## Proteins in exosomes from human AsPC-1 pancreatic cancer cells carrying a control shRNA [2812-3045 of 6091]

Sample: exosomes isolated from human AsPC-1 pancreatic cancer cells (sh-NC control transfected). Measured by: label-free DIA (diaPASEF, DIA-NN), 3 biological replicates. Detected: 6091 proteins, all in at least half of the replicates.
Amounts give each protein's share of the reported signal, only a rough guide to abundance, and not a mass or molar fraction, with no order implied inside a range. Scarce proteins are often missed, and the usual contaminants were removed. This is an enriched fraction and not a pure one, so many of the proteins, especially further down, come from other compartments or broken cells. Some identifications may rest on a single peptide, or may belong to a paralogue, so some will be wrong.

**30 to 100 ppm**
* ABHD11 sn-1-specific diacylglycerol lipase ABHD11 [Q8NFV4]: known location: mitochondrion
* ACAP2 Arf-GAP with coiled-coil, ANK repeat and PH domain-containing protein 2 [Q15057]: known location: cell membrane and endosome membrane
* ACSL3 Fatty acid CoA ligase Acsl3 [O95573]: known location: mitochondrion and peroxisome
* ACTR1B Beta-centractin [P42025]: known location: cytoplasm and cytoskeleton
* ADAMTS15 A disintegrin and metalloproteinase with thrombospondin motifs 15 [Q8TE58]: known location: secreted and extracellular space
* ADAR Double-stranded RNA-specific adenosine deaminase [P55265]: known location: cytoplasm and nucleus
* ADGRL3 Adhesion G protein-coupled receptor L3 [Q9HAR2]: known location: cell membrane and postsynaptic cell membrane
* ADI1 Acireductone dioxygenase [Q9BV57]: known location: cytoplasm and nucleus
* ADPGK ADP-dependent glucokinase [Q9BRR6]: known location: secreted
* AGL Glycogen debranching enzyme [P35573]: known location: cytoplasm
* AHCYL2 Adenosylhomocysteinase 3 [Q96HN2]: known location: cytoplasm and microsome
* AK3 GTP:AMP phosphotransferase AK3, mitochondrial [Q9UIJ7]: known location: mitochondrion
* ALAD Delta-aminolevulinic acid dehydratase [P13716]: known location: cytoplasm and cytosol
* AMPD3 AMP deaminase 3 [Q01432]
* ANK1 Ankyrin-1 [P16157]: known location: cytoplasm and cytoskeleton
* APCS Serum amyloid P-component [P02743]: known location: secreted
* ARHGAP30 Rho GTPase-activating protein 30 [Q7Z6I6]: known location: cytoplasmic vesicle
* ARMC1 Armadillo repeat-containing protein 1 [Q9NVT9]: known location: cytoplasm and mitochondrion
* ATP2B3 Plasma membrane calcium-transporting ATPase 3 [Q16720]: known location: cell membrane and presynaptic cell membrane
* ATP6V0C V-type proton ATPase 16 kDa proteolipid subunit c [P27449]: known location: cytoplasmic vesicle and clathrin-coated vesicle membrane
* ATP7A Copper-transporting ATPase 1 [Q04656]: known location: Golgi and cell membrane
* BABAM1 BRISC and BRCA1-A complex member 1 [Q9NWV8]: known location: cytoplasm and nucleus
* BAX Apoptosis regulator BAX [Q07812]: known location: mitochondrion and cytoplasm
* BEND4 BEN domain-containing protein 4 [Q6ZU67]
* BIRC6 Dual E2 ubiquitin-conjugating enzyme/E3 ubiquitin-protein ligase BIRC6 [Q9NR09]: known location: Golgi and endosome
* BMP2K BMP-2-inducible protein kinase [Q9NSY1]: known location: nucleus
* BPNT2 Golgi-resident adenosine 3',5'-bisphosphate 3'-phosphatase [Q9NX62]: known location: Golgi
* BUD31 Protein BUD31 homolog [P41223]: known location: nucleus
* C2 Complement C2 [P06681]: known location: secreted and cell surface
* CARS1 Cysteine--tRNA ligase, cytoplasmic [P49589]: known location: cytoplasm
* CBS Cystathionine beta-synthase [P35520]: known location: cytoplasm and nucleus
* CD2BP2 CD2 antigen cytoplasmic tail-binding protein 2 [O95400]: known location: cytoplasm and nucleus
* CD46 Membrane cofactor protein [P15529]: known location: cytoplasmic vesicle and secretory vesicle
* CDC23 Cell division cycle protein 23 homolog [Q9UJX2]
* CDC40 Pre-mRNA-processing factor 17 [O60508]: known location: nucleus
* CDC42SE2 CDC42 small effector protein 2 [Q9NRR3]: known location: cytoplasm and cytoskeleton
* CDK18 Cyclin-dependent kinase 18 [Q07002]
* CDK6 Cyclin-dependent kinase 6 [Q00534]: known location: cytoplasm and nucleus
* CEP63 Centrosomal protein of 63 kDa [Q96MT8]: known location: cytoplasm and cytoskeleton
* CERS2 Ceramide synthase 2 [Q96G23]: known location: endoplasmic reticulum
* CHD2 Chromodomain-helicase-DNA-binding protein 2 [O14647]: known location: nucleus
* CHUK Inhibitor of nuclear factor kappa-B kinase subunit alpha [O15111]: known location: cytoplasm and nucleus
* CIRBP Cold-inducible RNA-binding protein [Q14011]: known location: nucleus and nucleoplasm
* CKLF Chemokine-like factor [Q9UBR5]: known location: secreted and membrane
* CKS1B Cyclin-dependent kinases regulatory subunit 1 [P61024]
* CMTR1 Cap-specific mRNA (nucleoside-2'-O-)-methyltransferase 1 [Q8N1G2]: known location: nucleus
* COG7 Conserved oligomeric Golgi complex subunit 7 [P83436]: known location: Golgi
* COL18A1 Collagen alpha-1(XVIII) chain [P39060]: known location: secreted and extracellular space
* COL6A2 Collagen alpha-2(VI) chain [P12110]: known location: secreted and extracellular space
* COX5A Cytochrome c oxidase subunit 5A, mitochondrial [P20674]: known location: mitochondrion
* CPNE7 Copine-7 [Q9UBL6]: known location: cytoplasm and nucleus
* CREG1 Protein CREG1 [O75629]: known location: secreted
* CRIP2 Cysteine-rich protein 2 [P52943]
* CRLF3 Cytokine receptor-like factor 3 [Q8IUI8]: known location: cytoplasm
* CSTF1 Cleavage stimulation factor subunit 1 [Q05048]: known location: nucleus
* CTNNA1 Catenin alpha-1 [P35221]: known location: cytoplasm and cytoskeleton
* CUL3 Cullin-3 [Q13618]: known location: nucleus and Golgi
* CXCL11 C-X-C motif chemokine 11 [O14625]: known location: secreted
* DCAF7 DDB1- and CUL4-associated factor 7 [P61962]: known location: cytoplasm and nucleus
* DHX30 ATP-dependent RNA helicase DHX30 [Q7L2E3]: known location: cytoplasm and mitochondrion
* DLGAP4 Disks large-associated protein 4 [Q9Y2H0]: known location: membrane
* DPYS Dihydropyrimidinase [Q14117]
* DTD1 D-aminoacyl-tRNA deacylase 1 [Q8TEA8]: known location: nucleus and cytoplasm
* DYNLT3 Dynein light chain Tctex-type 3 [P51808]: known location: nucleus and cytoplasm
* ECHDC1 Ethylmalonyl-CoA decarboxylase [Q9NTX5]: known location: cytoplasm and cytosol
* EDC3 Enhancer of mRNA-decapping protein 3 [Q96F86]: known location: cytoplasm and p-body
* EIF2AK2 Interferon-induced, double-stranded RNA-activated protein kinase [P19525]: known location: cytoplasm and nucleus
* ELP2 Elongator complex protein 2 [Q6IA86]: known location: cytoplasm and nucleus
* EMC8 ER membrane protein complex subunit 8 [O43402]: known location: endoplasmic reticulum
* ENPP1 Ectonucleotide pyrophosphatase/phosphodiesterase family member 1 [P22413]: known location: cell membrane and basolateral cell membrane
* ENSA Alpha-endosulfine [O43768]: known location: cytoplasm
* EPB41L3 Band 4.1-like protein 3 [Q9Y2J2]: known location: cytoplasm and cytoskeleton
* ERI1 3'-5' exoribonuclease 1 [Q8IV48]: known location: cytoplasm and nucleus
* EXOC5 Exocyst complex component 5 [O00471]: known location: cytoplasm and midbody
* EXOSC5 Exosome complex component RRP46 [Q9NQT4]: known location: nucleus and nucleolus
* EXOSC6 Exosome complex component MTR3 [Q5RKV6]: known location: cytoplasm and nucleus
* EXOSC8 Exosome complex component RRP43 [Q96B26]: known location: cytoplasm and nucleus
* EXOSC9 Exosome complex component RRP45 [Q06265]: known location: cytoplasm and nucleus
* FAF2 FAS-associated factor 2 [Q96CS3]: known location: cytoplasm and lipid droplet
* FCN3 Ficolin-3 [O75636]: known location: secreted
* FIS1 Mitochondrial fission 1 protein [Q9Y3D6]: known location: mitochondrion and peroxisome
* FRMD8 FERM domain-containing protein 8 [Q9BZ67]: known location: cytoplasm and cytosol
* GBE1 1,4-alpha-glucan-branching enzyme [Q04446]
* GGCT Gamma-glutamylcyclotransferase [O75223]
* GLIPR1 Glioma pathogenesis-related protein 1 [P48060]: known location: membrane
* GLT8D1 Glycosyltransferase 8 domain-containing protein 1 [Q68CQ7]: known location: membrane
* GNA15 Guanine nucleotide-binding protein subunit alpha-15 [P30679]
* GNL3 Guanine nucleotide-binding protein-like 3 [Q9BVP2]: known location: nucleus and nucleolus
* GOLIM4 Golgi integral membrane protein 4 [O00461]: known location: Golgi and endosome membrane
* GOPC Golgi-associated PDZ and coiled-coil motif-containing protein [Q9HD26]: known location: cytoplasm and Golgi
* GPT2 Alanine aminotransferase 2 [Q8TD30]
* GTPBP2 GTP-binding protein 2 [Q9BX10]
* HAGH Hydroxyacylglutathione hydrolase, mitochondrial [Q16775]: known location: mitochondrion and cytoplasm
* HLA-DRB1 HLA class II histocompatibility antigen, DRB1 beta chain [P01911]: known location: cell membrane and endoplasmic reticulum
* HS2ST1 Heparan sulfate 2-O-sulfotransferase 1 [Q7LGA3]: known location: Golgi
* HSD17B8 (3R)-3-hydroxyacyl-CoA dehydrogenase [Q92506]: known location: mitochondrion
* HSP90AA4P Putative heat shock protein HSP 90-alpha A4 [Q58FG1]: known location: cytoplasm
* HSPA14 Heat shock 70 kDa protein 14 [Q0VDF9]: known location: cytoplasm and cytosol
* IFNGR1 Interferon gamma receptor 1 [P15260]: known location: cell membrane
* IMP4 U3 small nucleolar ribonucleoprotein protein IMP4 [Q96G21]: known location: nucleus and nucleolus
* INTS11 Integrator complex subunit 11 [Q5TA45]: known location: nucleus and cytoplasm
* IQGAP2 Ras GTPase-activating-like protein IQGAP2 [Q13576]
* IRF2BP2 Interferon regulatory factor 2-binding protein 2 [Q7Z5L9]: known location: cytoplasm and nucleus
* LACTB2 Endoribonuclease LACTB2 [Q53H82]: known location: mitochondrion
* LAMA3 Laminin subunit alpha 3 [K7EQ42]
* LANCL2 LanC-like protein 2 [Q9NS86]: known location: nucleus and cytoplasm
* LARP4 La-related protein 4 [Q71RC2]: known location: cytoplasm and stress granule
* LCOR Ligand-dependent corepressor [Q96JN0]: known location: nucleus
* LGALS8 Galectin-8 [O00214]: known location: cytoplasmic vesicle and cytoplasm
* LPP Lipoma-preferred partner [Q93052]: known location: nucleus and cytoplasm
* LRRC40 Leucine-rich repeat-containing protein 40 [Q9H9A6]
* LSM8 U6 snRNA-associated Sm-like protein LSm8 [O95777]: known location: nucleus
* LSS Lanosterol synthase [P48449]: known location: endoplasmic reticulum
* MAD1L1 Mitotic spindle assembly checkpoint protein MAD1 [Q9Y6D9]: known location: nucleus and chromosome
* MBD2 Methyl-CpG-binding domain protein 2 [Q9UBB5]: known location: nucleus and chromosome
* ME1 NADP-dependent malic enzyme [P48163]: known location: cytoplasm
* MED1 Mediator of RNA polymerase II transcription subunit 1 [Q15648]: known location: nucleus
* MELTF Melanotransferrin [P08582]: known location: cell membrane
* METTL13 eEF1A lysine and N-terminal methyltransferase [Q8N6R0]: known location: cytoplasm and nucleus
* MGST1 Microsomal glutathione S-transferase 1 [P10620]: known location: endoplasmic reticulum and mitochondrion
* MINDY3 Ubiquitin carboxyl-terminal hydrolase MINDY-3 [Q9H8M7]: known location: nucleus
* MOB2 MOB kinase activator 2 [Q70IA6]: known location: nucleus and cytoplasm
* MRPL12 Large ribosomal subunit protein bL12m [P52815]: known location: mitochondrion
* MTA3 Metastasis-associated protein MTA3 [Q9BTC8]: known location: nucleus and cytoplasm
* MTHFD2 Bifunctional methylenetetrahydrofolate dehydrogenase/cyclohydrolase, mitochondrial [P13995]: known location: mitochondrion
* MYADM Myeloid-associated differentiation marker [Q96S97]: known location: membrane
* MYH15 Myosin-15 [Q9Y2K3]: known location: cytoplasm and myofibril
* NDUFA10 NADH dehydrogenase [ubiquinone] 1 alpha subcomplex subunit 10, mitochondrial [O95299]: known location: mitochondrion
* NDUFB10 NADH dehydrogenase [ubiquinone] 1 beta subcomplex subunit 10 [O96000]: known location: mitochondrion
* NEDD4L E3 ubiquitin-protein ligase NEDD4-like [Q96PU5]: known location: cytoplasm and Golgi
* NKTR NK-tumor recognition protein [P30414]: known location: cell membrane
* NSD1 Histone-lysine N-methyltransferase, H3 lysine-36 specific [Q96L73]: known location: nucleus and chromosome
* NUDCD1 NudC domain-containing protein 1 [Q96RS6]: known location: cytoplasm and nucleus
* NUMA1 Nuclear mitotic apparatus protein 1 [Q14980]: known location: nucleus and nucleoplasm
* NUP210 Nuclear pore membrane glycoprotein 210 [Q8TEM1]: known location: nucleus and nuclear pore complex
* NUP58 Nucleoporin p58/p45 [Q9BVL2]: known location: nucleus and nuclear pore complex
* OCRL Inositol polyphosphate 5-phosphatase OCRL [Q01968]: known location: cytoplasmic vesicle and phagosome membrane
* OSBPL11 Oxysterol-binding protein-related protein 11 [Q9BXB4]: known location: late endosome membrane and Golgi
* PAN3 PAN2-PAN3 deadenylation complex subunit PAN3 [Q58A45]: known location: cytoplasm and p-body
* PCYOX1 Prenylcysteine oxidase 1 [Q9UHG3]: known location: lysosome
* PCYOX1L Prenylcysteine oxidase 1-like [Q8NBM8]: known location: secreted
* PDHB Pyruvate dehydrogenase E1 component subunit beta, mitochondrial [P11177]: known location: mitochondrion
* PDS5A Sister chromatid cohesion protein PDS5 homolog A [Q29RF7]: known location: nucleus
* PDS5B Sister chromatid cohesion protein PDS5 homolog B [Q9NTI5]: known location: nucleus
* PGAM5 Serine/threonine-protein phosphatase PGAM5, mitochondrial [Q96HS1]: known location: mitochondrion
* PGPEP1 Pyroglutamyl-peptidase 1 [Q9NXJ5]: known location: cytoplasm
* PGRMC2 Membrane-associated progesterone receptor component 2 [O15173]: known location: membrane and nucleus
* PI4KB Phosphatidylinositol 4-kinase beta [Q9UBF8]: known location: endomembrane system and mitochondrion
* PIP4P2 Type 2 phosphatidylinositol 4,5-bisphosphate 4-phosphatase [Q8N4L2]: known location: late endosome membrane and lysosome
* PLEKHA2 Pleckstrin homology domain-containing family A member 2 [Q9HB19]: known location: cytoplasm and cell membrane
* PLPBP Pyridoxal phosphate homeostasis protein [O94903]
* PLXND1 Plexin-D1 [Q9Y4D7]: known location: cell membrane and cell projection
* PNKP Bifunctional polynucleotide phosphatase/kinase [Q96T60]: known location: nucleus and chromosome
* POLD1 DNA polymerase delta catalytic subunit [P28340]: known location: nucleus
* POLD3 DNA polymerase delta subunit 3 [Q15054]: known location: cytoplasm and nucleus
* POLR3F DNA-directed RNA polymerase III subunit RPC6 [Q9H1D9]: known location: nucleus
* POP1 Ribonucleases P/MRP protein subunit POP1 [Q99575]: known location: nucleus and nucleolus
* PPME1 Protein phosphatase methylesterase 1 [Q9Y570]
* PPP1R12A Protein phosphatase 1 regulatory subunit 12A [O14974]: known location: cytoplasm and cytoskeleton
* PPP1R9B Neurabin-2 [Q96SB3]: known location: cytoplasm and cytoskeleton
* PPP2R2D Serine/threonine-protein phosphatase 2A 55 kDa regulatory subunit B delta isoform [Q66LE6]: known location: cytoplasm
* PPP4R3A Serine/threonine-protein phosphatase 4 regulatory subunit 3A [Q6IN85]: known location: cytoplasm and cytoskeleton
* PPWD1 Peptidylprolyl isomerase domain and WD repeat-containing protein 1 [Q96BP3]: known location: nucleus
* PRRC2C Protein PRRC2C [Q9Y520]: known location: cytoplasm and stress granule
* PSMB5 Proteasome subunit beta type-5 [P28074]: known location: cytoplasm and nucleus
* PTPRG Receptor-type tyrosine-protein phosphatase gamma [P23470]: known location: membrane
* PTRHD1 Putative peptidyl-tRNA hydrolase PTRHD1 [Q6GMV3]
* PVR Poliovirus receptor [P15151]: known location: cell membrane and secreted
* PWP2 Periodic tryptophan protein 2 homolog [Q15269]: known location: nucleus and nucleolus
* PYCR2 Pyrroline-5-carboxylate reductase 2 [Q96C36]: known location: cytoplasm and mitochondrion
* RAB3GAP1 Rab3 GTPase-activating protein catalytic subunit [Q15042]: known location: cytoplasm and endoplasmic reticulum
* RABEP1 Rab GTPase-binding effector protein 1 [Q15276]: known location: cytoplasm and early endosome
* RABIF Guanine nucleotide exchange factor MSS4 [P47224]
* REEP5 Receptor expression-enhancing protein 5 [Q00765]: known location: endoplasmic reticulum and sarcoplasmic reticulum membrane
* RND3 Rho-related GTP-binding protein RhoE [P61587]: known location: Golgi
* RNF130 E3 ubiquitin-protein ligase RNF130 [Q86XS8]: known location: membrane and cytoplasm
* RNF40 E3 ubiquitin-protein ligase BRE1B [O75150]: known location: nucleus
* RNF7 RING-box protein 2 [Q9UBF6]: known location: cytoplasm and nucleus
* RP9 Retinitis pigmentosa 9 protein [Q8TA86]: known location: nucleus
* RSRC2 Arginine/serine-rich coiled-coil protein 2 [Q7L4I2]
* RTCA RNA 3'-terminal phosphate cyclase [O00442]: known location: nucleus and nucleoplasm
* SART1 U4/U6.U5 tri-snRNP-associated protein 1 [O43290]: known location: nucleus
* SEPTIN6 Septin-6 [Q14141]: known location: cytoplasm and cytoskeleton
* SEPTIN8 Septin-8 [Q92599]: known location: cytoplasm and cytoskeleton
* SF3A3 Splicing factor 3A subunit 3 [Q12874]: known location: nucleus
* SH3GLB2 Endophilin-B2 [Q9NR46]: known location: cytoplasm
* SIK2 Serine/threonine-protein kinase SIK2 [Q9H0K1]: known location: cytoplasm and endoplasmic reticulum
* SLC1A3 Excitatory amino acid transporter 1 [P43003]: known location: cell membrane
* SLC20A1 Sodium-dependent phosphate transporter 1 [Q8WUM9]: known location: cell membrane
* SLC25A24 Mitochondrial adenyl nucleotide antiporter SLC25A24 [Q6NUK1]: known location: mitochondrion
* SLC7A5 Large neutral amino acids transporter small subunit 1 [Q01650]: known location: apical cell membrane and cell membrane
* SMARCA2 SWI/SNF-related matrix-associated actin-dependent regulator of chromatin subfamily A member 2 [P51531]: known location: nucleus
* SNTB2 Beta-2-syntrophin [Q13425]: known location: membrane and cytoplasmic vesicle
* SPATS2 Spermatogenesis-associated serine-rich protein 2 [Q86XZ4]: known location: cytoplasm
* SPCS3 Signal peptidase complex subunit 3 [P61009]: known location: endoplasmic reticulum
* SPTBN1 Spectrin beta chain, non-erythrocytic 1 [Q01082]: known location: cytoplasm and cytoskeleton
* SRPRB Signal recognition particle receptor subunit beta [Q9Y5M8]: known location: endoplasmic reticulum
* SRSF9 Serine/arginine-rich splicing factor 9 [Q13242]: known location: nucleus
* STEAP2 Metalloreductase STEAP2 [Q8NFT2]: known location: endosome membrane and cell membrane
* SUMO1 Small ubiquitin-related modifier 1 [P63165]: known location: nucleus and cytoplasm
* TAB1 TGF-beta-activated kinase 1 and MAP3K7-binding protein 1 [Q15750]: known location: cytoplasm and cytosol
* TACC1 Transforming acidic coiled-coil-containing protein 1 [O75410]: known location: cytoplasm and nucleus
* TBCB Tubulin-folding cofactor B [Q99426]: known location: cytoplasm and cytoskeleton
* TBCEL Tubulin-specific chaperone cofactor E-like protein [Q5QJ74]: known location: cytoplasm and cytoskeleton
* TBL1XR1 F-box-like/WD repeat-containing protein TBL1XR1 [Q9BZK7]: known location: nucleus
* TBPL1 TATA box-binding protein-like 1 [P62380]: known location: cytoplasm and nucleus
* TFAM Transcription factor A, mitochondrial [Q00059]: known location: mitochondrion
* THOP1 Thimet oligopeptidase [P52888]: known location: cytoplasm
* THY1 Thy-1 membrane glycoprotein [P04216]: known location: cell membrane
* TOMM40 Mitochondrial import receptor subunit TOM40 homolog [O96008]: known location: mitochondrion
* TPP1 Tripeptidyl-peptidase 1 [O14773]: known location: lysosome and melanosome
* TRAF2 TNF receptor-associated factor 2 [Q12933]: known location: cytoplasm
* TRAPPC5 Trafficking protein particle complex subunit 5 [Q8IUR0]: known location: Golgi and endoplasmic reticulum
* TRIM21 E3 ubiquitin-protein ligase TRIM21 [P19474]: known location: cytoplasm and cytoplasmic vesicle
* TRMT6 tRNA (adenine(58)-N(1))-methyltransferase non-catalytic subunit TRM6 [Q9UJA5]: known location: nucleus
* TRUB1 Pseudouridylate synthase TRUB1 [Q8WWH5]: known location: nucleus and cytoplasm
* TTC7A Tetratricopeptide repeat protein 7A [Q9ULT0]: known location: cytoplasm and cell membrane
* UBE2D1 Ubiquitin-conjugating enzyme E2 D1 [P51668]: known location: cytoplasm
* UBE2F NEDD8-conjugating enzyme UBE2F [Q969M7]
* UBE2R2 Ubiquitin-conjugating enzyme E2 R2 [Q712K3]
* UBQLN4 Ubiquilin-4 [Q9NRR5]: known location: nucleus and cytoplasm
* UPF3B Regulator of nonsense transcripts 3B [Q9BZI7]: known location: nucleus and cytoplasm
* UQCRC2 Cytochrome b-c1 complex subunit 2, mitochondrial [P22695]: known location: mitochondrion
* USP47 Ubiquitin carboxyl-terminal hydrolase 47 [Q96K76]: known location: cytoplasm
* UTP25 U3 small nucleolar RNA-associated protein 25 homolog [Q68CQ4]: known location: nucleus and nucleolus
* WDR33 pre-mRNA 3' end processing protein WDR33 [Q9C0J8]: known location: nucleus
* WDR37 WD repeat-containing protein 37 [Q9Y2I8]: known location: cytoplasm and nucleus
* WDR6 tRNA (34-2'-O)-methyltransferase regulator WDR6 [Q9NNW5]: known location: cytoplasm
* YBX3 Y-box-binding protein 3 [P16989]: known location: cytoplasm and nucleus
* YIPF4 Protein YIPF4 [Q9BSR8]: known location: Golgi
* ZC3H15 Zinc finger CCCH domain-containing protein 15 [Q8WU90]: known location: cytoplasm and nucleus
* ZDHHC20 Palmitoyltransferase ZDHHC20 [Q5W0Z9]: known location: Golgi and cell membrane
* ZDHHC5 Palmitoyltransferase ZDHHC5 [Q9C0B5]: known location: cell membrane and synapse
* ZW10 Centromere/kinetochore protein zw10 homolog [O43264]: known location: cytoplasm and endoplasmic reticulum